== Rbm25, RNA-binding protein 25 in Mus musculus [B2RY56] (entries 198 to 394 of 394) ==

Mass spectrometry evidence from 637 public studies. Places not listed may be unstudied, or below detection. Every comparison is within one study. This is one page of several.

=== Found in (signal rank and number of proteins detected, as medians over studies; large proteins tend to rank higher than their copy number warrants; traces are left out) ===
Paneth cells	rank 1600 of 4600 (1 study)
RIL-175 cells	rank 1100 of 1900 (1 study)
proximal colon	rank 1900 of 5900 (1 study)
hepatocytes	rank 1800 of 5300 (4 studies, 900 to 2700)
cortical projection neurons	rank 920 of 1400 (1 study)
thalamus	rank 2300 of 8800 (1 study)
Pfa1 embryonic fibroblasts	rank 1100 of 1900 (1 study)
back skin	rank 1500 of 3600 (1 study)
macrophages	rank 1900 of 5500 (2 studies, 1700 to 2000)
cecum	rank 1600 of 4200 (1 study)
EpH4 cells	rank 1100 of 1800 (1 study)
MPC3 cells	rank 1300 of 2500 (1 study)
submandibular gland	rank 1600 of 3900 (1 study)
small intestine epithelium	rank 1700 of 4200 (2 studies, 940 to 2500)
cardiac endothelial cells	rank 1200 of 2100 (1 study)
stomach	rank 2300 of 7700 (3 studies, 2200 to 2900)
sublingual gland	rank 1700 of 3900 (1 study)
pancreatic islets	rank 2100 of 5900 (5 studies, 1600 to 3600)
embryo	rank 2000 of 5400 (2 studies, 1000 to 2900)
Hoxb8-derived macrophages	rank 1900 of 5100 (2 studies)
nucleus pulposus	rank 1800 of 4300 (1 study)
gonadal adipose tissue	rank 2200 of 6400 (1 study)
jejunum	rank 2000 of 5400 (3 studies, 1400 to 3400)
cerebral cortex	rank 2200 of 6300 (11 studies, middle half 1800 to 3000)
cardiomyocytes	rank 2100 of 5800 (2 studies, 2000 to 2200)
gonadal white adipocytes	rank 2400 of 7600 (1 study)
kidney	rank 2100 of 5800 (20 studies, middle half 1300 to 2800)
lung	rank 2100 of 5800 (17 studies, middle half 1500 to 2800)
pancreas	rank 2400 of 7400 (2 studies, 1800 to 3000)
MII oocytes	rank 2000 of 5200 (2 studies, 2000 to 2100)
late 1-cell embryo	rank 2100 of 5200 (2 studies)
synovial fluid cells	rank 1600 of 3100 (1 study)
lymph node fibroblastic reticular cells	rank 1500 of 2800 (1 study)
brain endothelial cells	rank 1800 of 3700 (6 studies, 480 to 2500)
thoracic aorta	rank 2600 of 7900 (1 study)
full-grown oocytes	rank 1900 of 4200 (1 study)
cerebellum	rank 2200 of 5500 (9 studies, middle half 1700 to 2500)
brain	rank 2300 of 5800 (34 studies, middle half 1900 to 3000)
pericytes	rank 2100 of 5000 (1 study)
prefrontal cortex	rank 2300 of 6200 (3 studies, 2000 to 2800)
kidney abscess (Mus musculus with Staphylococcus aureus)	rank 1400 of 2100 (1 study)
liver	rank 2200 of 5200 (71 studies, middle half 1700 to 2600)
bone marrow-derived dendritic cells (Mus musculus with Murine coronavirus)	rank 1500 of 2600 (1 study)
midbrain	rank 2200 of 5100 (1 study)
KPK cells	rank 1900 of 3700 (1 study)
paw skin	rank 2600 of 6900 (2 studies, 2000 to 3200)
granulosa cells	rank 1800 of 3200 (1 study)
hippocampal neurons	rank 2700 of 7300 (2 studies, 2000 to 3400)
subcutaneous white adipose tissue	rank 2700 of 7100 (2 studies, 2200 to 3100)
small intestine	rank 2500 of 6000 (2 studies, 1100 to 3800)
calvarial osteoblasts	rank 2200 of 4800 (1 study)
muscle	rank 1900 of 3500 (2 studies, 1700 to 2100)
late 2-cell embryo	rank 2400 of 5200 (2 studies, 2300 to 2500)
olfactory bulb	rank 2300 of 4800 (2 studies, 2000 to 2600)
alveolar macrophages	rank 2100 of 4000 (1 study)
epididymal white adipose tissue	rank 2500 of 5500 (4 studies, 1600 to 3500)
cultured hippocampal neurons	rank 2300 of 4400 (1 study)
kidney tubules	rank 2700 of 6100 (2 studies, 2500 to 2800)
heart left ventricle	rank 2200 of 4200 (3 studies, 1300 to 2600)
liver-recruited macrophages	rank 2400 of 4600 (1 study)
primary hepatocytes	rank 2500 of 4900 (2 studies, 2200 to 2700)
aorta	rank 2300 of 4400 (3 studies, 1000 to 2400)
subcutaneous adipose tissue	rank 3300 of 8700 (1 study)
fetal liver HSPCs	rank 2200 of 3800 (1 study)
striatum	rank 2900 of 6500 (5 studies, 1800 to 4300)
cardiac outflow tract	rank 2800 of 6200 (1 study)
circle of Willis	rank 2300 of 4000 (1 study)
dentate gyrus	rank 2500 of 4700 (1 study)
visceral adipose tissue	rank 2900 of 6400 (2 studies, 2700 to 3100)
retinal progenitor cells	rank 2500 of 4700 (1 study)
heart	rank 2600 of 4700 (12 studies, middle half 1800 to 2800)
hippocampus	rank 2600 of 4800 (25 studies, middle half 2200 to 2900)
Hepa 1-6 cells	rank 3400 of 7800 (1 study)
left atrium	rank 2800 of 5300 (2 studies, 2800 to 2900)
dorsal root ganglion	rank 3500 of 7900 (3 studies, 3300 to 3600)
skeletal muscle	rank 2400 of 3800 (5 studies, 1200 to 2700)
right atrium	rank 3000 of 5500 (2 studies, 2800 to 3100)
hippocampal graft (Homo sapiens with Mus musculus)	rank 3600 of 7600 (1 study)
brown adipose tissue	rank 3000 of 5300 (6 studies, 2700 to 3600)
right ventricle	rank 3000 of 4900 (3 studies, 2800 to 3000)
soleus muscle	rank 3000 of 4900 (4 studies, 2800 to 3300)
left ventricle	rank 2900 of 4700 (4 studies, 1100 to 3200)
sciatic nerve	rank 3600 of 7000 (3 studies, 3500 to 4300)
adipose tissue	rank 3500 of 6500 (1 study)
hypothalamus	rank 3800 of 7100 (3 studies, 3200 to 4600)
nucleus accumbens	rank 3700 of 5400 (1 study)

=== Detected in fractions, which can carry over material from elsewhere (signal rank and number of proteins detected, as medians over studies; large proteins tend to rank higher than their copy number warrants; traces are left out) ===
liver, pericentric heterochromatin	rank 73 of 2100 (1 study)
liver, nucleus	rank 83 of 2800 (1 study)
forebrain excitatory neurons, nucleus	rank 96 of 2100 (1 study)
embryonic stem cells, chromatin	rank 150 of 3400 (6 studies, 61 to 600)
brain, nucleus	rank 150 of 3100 (1 study)
embryonic stem cells, nuclear extract	rank 160 of 3200 (2 studies, 150 to 160)
early differentiated embryonic stem cells, chromatin	rank 220 of 4200 (1 study)
pluripotent stem cells, chromatin	rank 270 of 5600 (1 study)
embryonic stem cells, nucleus	rank 250 of 4200 (3 studies, 150 to 380)
embryonic fibroblasts, chromatin gradient fraction 4	rank 200 of 1900 (1 study)
brain, RNA-bound proteins (XRNAX)	rank 120 of 670 (1 study)
epiblast stem cells, chromatin	rank 340 of 4000 (1 study)
brain, pericentric heterochromatin	rank 300 of 2800 (1 study)
leptotene/zygotene spermatocytes, chromatin	rank 230 of 1700 (1 study)
RAW264.7 cells, phagosomes	rank 310 of 2800 (1 study)
induced regulatory T cells, cell surface	rank 360 of 2400 (1 study)
embryonic fibroblasts, chromatin gradient fraction 2	rank 330 of 1900 (1 study)
pachytene/diplotene/diakinesis spermatocytes, chromatin	rank 340 of 2000 (1 study)
embryonic stem cells, mitotic chromosomes	rank 420 of 3100 (1 study)
liver, membranes	rank 310 of 1600 (1 study)
C2C12 cells, nucleus	rank 650 of 5800 (1 study)
iKras PDAC cells, RNA-bound proteins (OOPS interface)	rank 400 of 2200 (1 study)
embryonic fibroblasts, chromatin gradient fraction 3	rank 280 of 990 (1 study)
liver, nuclear extract	rank 740 of 6500 (1 study)
pancreas, soluble fraction	rank 720 of 4000 (1 study)
hepatic stellate cells, membranes	rank 750 of 3900 (1 study)
mesothelial cells, membranes	rank 960 of 6000 (1 study)
bone marrow, cytoplasm	rank 1200 of 7300 (1 study)
small intestinal epithelial cells, membranes	rank 1100 of 6400 (1 study)
embryonic stem cells, cytosol	rank 800 of 3300 (1 study)
lung, nuclear extract	rank 1300 of 7400 (1 study)
kidney, nuclear extract	rank 1400 of 7200 (1 study)
bone marrow, membranes	rank 1500 of 8500 (1 study)
brain microvessels, microvascular fragments	rank 1700 of 9100 (1 study)
liver, post-nuclear supernatant	rank 1100 of 3800 (1 study)
stem cells, chromatin	rank 1300 of 4300 (1 study)
liver, cytoplasm	rank 1800 of 6600 (1 study)
cortical neuron soma, soma	rank 1700 of 5800 (1 study)

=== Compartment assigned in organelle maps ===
nucleus, non-chromatin	E14TG2a cells

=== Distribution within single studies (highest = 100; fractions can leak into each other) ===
glomerular endothelial cells 100, mesangial cells 79, podocytes 42
blastocyst 100, morula 70, 8-cell embryo 56, MII oocytes 49, down to late 2-cell embryo 32
liver pericentric heterochromatin 100, liver nucleus 72, brain nucleus 43, brain pericentric heterochromatin 15
microglia 100, BV-2 cells 30, cultured microglia 24
small intestine 100, liver 84, large intestine 72, spleen 71, down to skeletal muscle 31
fractions of neural stem cells: nucleus 100, whole 27, cytosol 7

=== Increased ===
secreted proteins in concentrated culture supernatant of mouse 9091 pancreatic cancer cells | trametinib plus nintedanib (7 days) vs untreated | quantified only in 9091 day 7 (n=3)
primary B cells from mouse lymph nodes | activated vs naive | 1.7× (n=3)
blastocysts from C57BL/6J female x PWK/PhJ male mice, cultured in vitro from 8-cell embryos vs full-grown oocytes of C57BL/6J female mice | blastocyst vs full-grown oocyte | 20× (n=2)
whole lenses of postnatal day 1 C57BL/6J mice | K6W-Ub transgenic vs wild type, at postnatal day 1 | 1.4× (n=3)
mouse embryonic fibroblast (MEF) cells | osmotic stress (sucrose 450 mosm/L, 24 h) vs control medium, both mock transfected | 1.7× (n=5)
mouse embryonic fibroblast (MEF) cells | osmotic stress (sucrose 450 mosm/L, 24 h) vs control medium, both Bpgm knockdown | 1.8× (n=5)
oocyte-like cells (mini-oocytes) induced in culture from mouse embryonic stem cells vs fully grown oocytes collected from ovaries of mice | 4F mini-oocytes (day 21) vs in vivo fully grown oocytes | 2.5× (n=3)
oocyte-like cells (mini-oocytes) induced in culture from mouse embryonic stem cells vs fully grown oocytes collected from ovaries of mice | 8F mini-oocytes (day 21) vs in vivo fully grown oocytes | 2.5× (n=3)
primary hepatocytes isolated from liver of adult male C57BL/6NTac mice and 2D-cultured vs liver of adult male C57BL/6NTac mice | 24 h 2D culture of primary hepatocytes vs whole liver | 1.7× (n=8)

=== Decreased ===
brain of C57BL/6J mice | 4 weeks vs 1 week of age | 1.6× (n=9)
epididymal visceral white adipose tissue of mice | 4 weeks high-fat diet then 4 weeks chow vs 8 weeks regular chow | 2.1× (n=5)
neutrophils differentiated from mouse Hoxb8 cells for 4 days vs mouse Hoxb8 cell-derived progenitors, before differentiation | day 4 neutrophils vs day 0 progenitors, control cells | 1.6× (n=3)
immortalized mouse macrophages (wild type) | LPS (6 h) vs untreated | 1.7× (n=3)
immortalized mouse macrophages (wild type) | LPS (24 h) vs untreated | 1.7× (n=3)
immortalized mouse macrophages with CRISPR MARCKS knockout | LPS (6 h) vs untreated, in MARCKS knockout cells | 1.7× (n=3)
immortalized mouse macrophages with CRISPR MARCKS knockout | LPS (24 h) vs untreated, in MARCKS knockout cells | 1.9× (n=3)
kidney of C57BL/6J mice | 4 weeks vs 1 week of age | 1.8× (n=10)
whole lenses of postnatal day 1 C57BL/6J mice vs whole lenses of embryonic day 15.5 C57BL/6J mice | postnatal day 1 vs embryonic day 15.5, wild type | 1.5× (n=3)
cultured primary mouse mast cells | IgE and IL-4 vs untreated | 2× (n=4)
cultured primary mouse mast cells | IL-4 and IL-33 vs untreated | 1.6× (n=4)
cultured primary mouse mast cells | IgE, IL-4 and IL-33 vs untreated | 1.8× (n=4)
neocortex lysate of CD-1 mice | E15.5 vs E14 | 1.7× (n=3)
oocytes isolated from mouse ovaries | postnatal day 15 vs day 10 | 2.8× (n=6)

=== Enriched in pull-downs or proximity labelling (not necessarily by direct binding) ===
beta-TC3 mouse pancreatic beta cells | SMNDC1 pull-down vs control pull-down | 6.3× (n=2)
BioID streptavidin pull-downs from cultured mouse cortical neurons | MECP2 BioID pull-down vs luciferase BioID control | 2× (n=3)
streptavidin pull-downs of EdU-labelled DNA-bound proteins from murine polyomavirus-infected C57 mouse embryonic fibroblasts | EdU pulse-chase (2 h) vs DMSO control with 2 h chase | 9.1× (n=5)
ChIP pull-downs of crosslinked chromatin from mouse R1E embryonic stem cells | TRF2 ChIP vs IgG ChIP | 8× (n=4)
EU-RNA click-chemistry pull-downs from mouse embryonic stem cells | EU-labelled vs no-EU control, 0 h of NANOG degradation | 3× (n=3)
EU-RNA click-chemistry pull-downs from mouse embryonic stem cells | EU-labelled vs no-EU control, 2 h of NANOG degradation | 3× (n=3)
streptavidin pull-downs from mouse embryonic stem cells | mTurbo-RBM7 (10 min biotin) vs untagged cells (10 min biotin) | 96× (n=3)
anti-FLAG pull-downs from mouse IMCD cells transfected with FLAG-tagged constructs | FLAG-Par3A pull-down vs FLAG alone | quantified only in Par3A bait (n=4)
ChIP pull-downs of crosslinked chromatin from mouse liver | TRF2 ChIP vs IgG ChIP | 55× (n=4)
RIME antibody pull-downs from mouse Neuro-2a cells | anti-ARGLU1 pull-down vs IgG, both vehicle-treated | 13× (n=2)
streptavidin pull-downs of biotinylated proteins from S-phase synchronized mouse NIH3T3 cells | MCM2-TurboID pull-down vs control | 18× (n=2)
streptavidin pull-downs of biotinylated proteins from S-phase synchronized mouse NIH3T3 cells | POLE3-TurboID pull-down vs control | 21× (n=2)
streptavidin pull-downs of biotinylated proteins from S-phase synchronized mouse NIH3T3 cells | POLE4-TurboID pull-down vs control | 8× (n=2)

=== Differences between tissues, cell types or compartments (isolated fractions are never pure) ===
Mus musculus | brain capillary fraction vs whole brain lysate | 2.4× higher (n=4)
Mus musculus | isolated brain endothelial cells vs full brain tissue | 3× higher (n=4)
Mus musculus | GFP-positive interneurons vs GFP-negative cells, both sham | 1.5× lower (n=6)
Mus musculus | dentate gyrus granule cells vs CA pyramidal cells | 2.1× higher (n=2)
Mus musculus | dorsal spinal cord vs dorsal root ganglia | 1.7× lower (n=6)
fractions of E14 mouse embryonic stem cells | nuclear extract vs cytosolic fraction | 5.9× higher (n=2)
Mus musculus nuclear extract | kidney vs liver, ZT4 | 2.2× lower (n=3)
Mus musculus | liver vs brain | 1.4× higher (n=2)
Mus musculus nuclear extract | lung vs liver, ZT7 | 2.4× lower (n=3)
mouse neural stem cells | nucleus vs whole cell input | 3.7× higher (n=4)
mouse neural stem cells | nucleus vs cytosol | 14× higher (n=4)
Mus musculus | podocytes vs endothelial cells | 2.4× lower (n=5)
Mus musculus | outer nuclear layer vs photoreceptor segments, in control mice | 11× higher (n=6)
Mus musculus T-cell blasts | TIS vs parental cell lysate | 11× lower (n=3)
Mus musculus T-cell blasts | exosomes vs parental cell lysate | 2.8× lower (n=3)
Mus musculus T-cell blasts | TIS vs parental cell lysate | 4.7× lower (n=3)
Mus musculus T-cell blasts | exosomes vs parental cell lysate | 2.3× lower (n=3)

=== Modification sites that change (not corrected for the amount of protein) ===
S371 phosphorylation (B2RY56): hippocampus of adult male C57BL/6N mice | pilocarpine-induced status epilepticus vs mock treatment, both 4 h after, diazepam given to both | 1.7× lower (n=4)
S578 phosphorylation (B2RY56): mouse Ba/F3 pro-B cells expressing JAK2 | JAK2 V617F vs wild-type JAK2, both untreated | 3.1× lower (n=4)
S578 phosphorylation (B2RY56): mouse Ba/F3 pro-B cells expressing JAK2 | EPO vs untreated, wild-type JAK2 | 2× lower (n=4)
S672 phosphorylation (B2RY56): mouse Ba/F3 pro-B cells expressing JAK2 | EPO vs untreated, wild-type JAK2 | 1.6× lower (n=4)
S672 phosphorylation (B2RY56): mouse Ba/F3 pro-B cells expressing JAK2 | ruxolitinib and EPO vs EPO alone, wild-type JAK2 | 16× lower (n=4)
S672 phosphorylation (B2RY56): brain (anterior left hemisphere) of mice | P301S (PS19) tauopathy model vs wild type | 1.7× lower (n=4)
S672 phosphorylation (B2RY56): quiescent primary lung fibroblasts from mice, grown to confluence in culture | 32 °C vs 37 °C, both in 350 mOsm/l medium | 1.4× higher (n=2)
S672 phosphorylation (B2RY56): mouse NIH3T3 cell clones stably expressing human Erk1 | day 3 vs day 1 after plating, Erk1 R84H | 3.1× lower (n=3)
S672 phosphorylation (B2RY56): mouse NIH3T3 cell clones stably expressing human Erk1 | BVD-523 vs no inhibitor, Erk1 R84S, day 3 | 2.1× lower (n=3)
S678 phosphorylation (B2RY56): mouse Ba/F3 pro-B cells expressing JAK2 | EPO vs untreated, wild-type JAK2 | quantified only in WT untreated (n=4)
S678 phosphorylation (B2RY56): mouse Ba/F3 pro-B cells expressing JAK2 V617F | Ybx1 shRNA knockdown vs non-targeting shRNA | 1.8× higher (n=4)
S698 phosphorylation (B2RY56): mouse embryonic stem cells (E14TG2a) differentiated towards epiblast-like cells | 72 h of epiblast-like cell induction vs untreated | 1.7× lower (n=4)
S698 phosphorylation (UID14313): mouse IB10 embryonic stem cells | 0.1 Gy X-rays vs unirradiated, 4 h after irradiation | 1.6× lower (n=6)